== FTR1 Plasma membrane iron permease, Saccharomyces cerevisiae ==

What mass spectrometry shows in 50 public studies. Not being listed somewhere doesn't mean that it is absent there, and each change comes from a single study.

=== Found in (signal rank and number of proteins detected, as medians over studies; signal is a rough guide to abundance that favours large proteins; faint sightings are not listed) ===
cultured cells; #1800 of 3500 (44 studies, middle half 1200 to 2100)

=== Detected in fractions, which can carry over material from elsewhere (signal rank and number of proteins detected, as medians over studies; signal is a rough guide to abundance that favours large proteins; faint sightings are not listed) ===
cultured cells, 12,000 g pellet; #380 of 3600 (1 study)
cultured cells, 24,000 g pellet; #470 of 3400 (1 study)
cultured cells, 6,000 g pellet; #560 of 4000 (1 study)
cultured cells, carbonate-washed membranes; #480 of 2900 (1 study)
cultured cells, ER membranes, Rtn1 immunoisolation; #430 of 2300 (1 study)
cultured cells, chromatin; #640 of 4600 (1 study)
cultured cells, vacuolar membrane; #480 of 2600 (1 study)
cultured cells, ER membranes, Elo3 immunoisolation; #500 of 2100 (1 study)
cultured cells, 1,000 g pellet; #730 of 3900 (1 study)
cultured cells, 3,000 g pellet; #790 of 3900 (1 study)

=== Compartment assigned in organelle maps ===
plasma membrane; yeast cells

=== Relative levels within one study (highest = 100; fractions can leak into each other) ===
fractions of cultured cells: carbonate-washed membranes 100, ER membranes, Rtn1 immunoisolation 80, crude membranes 41, whole 18
fractions of cultured cells: 12,000 g pellet 100, 6,000 g pellet 78, 24,000 g pellet 71, 3,000 g pellet 62, down to 78,000 g pellet 10

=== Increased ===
nitrogen limitation (C/N 30) vs carbon limitation — Saccharomyces cerevisiae chemostat cultures at dilution rate 0.2 per hour — 1.4-fold (n=2)
ups1Δ vs wild type — Saccharomyces cerevisiae cells grown in synthetic complete glucose medium — 2.7-fold (n=4)
Zeocin vs untreated, in arp8 deletion cells — whole-cell extract of alpha-factor G1-arrested Saccharomyces cerevisiae cells — 1.3-fold (n=3)
tif51A-3 eIF5A mutant vs wild-type, both at 25°C — Saccharomyces cerevisiae BY4741 cells grown in YPD — 1.6-fold (n=3)
antimycin A vs no antimycin A, 20 h glucose starvation — haploid Saccharomyces cerevisiae cells grown in SCD medium — 1.7-fold (n=4)

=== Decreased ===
tunicamycin (4 h) vs untreated, in rpn4 deletion cells — wild-type Saccharomyces cerevisiae cells grown in SCD medium — 3.4-fold (n=4)
10 h vs 0 h in sporulation medium — diploid SK1 budding yeast cells — 2.3-fold (n=3)
desiccated and rehydrated soluble fraction vs total lysate — clarified lysate of Saccharomyces cerevisiae BY4742 cells from log-phase culture — 4.4-fold (n=3)
8 mM DTT (2 h) vs untreated — whole-cell homogenate of Saccharomyces cerevisiae (strain SSY122) cells grown in SCD medium — 2.4-fold (n=3)
2 ug/ml tunicamycin (3 h) vs untreated — whole-cell homogenate of Saccharomyces cerevisiae (strain SSY122) cells grown in SCD medium — 2.1-fold (n=3)
37 °C vs 23 °C in wild type — mitochondria isolated from Saccharomyces cerevisiae YPH499 cells — 1.6-fold (n=4)

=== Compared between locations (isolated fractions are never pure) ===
Elo3-isolated ER membranes vs whole cell lysate — Saccharomyces cerevisiae cells expressing Elo3 bait grown in SCD complete medium — 9.2-fold higher (n=3)
Rtn1-isolated ER membranes vs whole cell lysate — Saccharomyces cerevisiae cells expressing Rtn1 bait grown in SCD complete medium — 9.9-fold higher (n=3)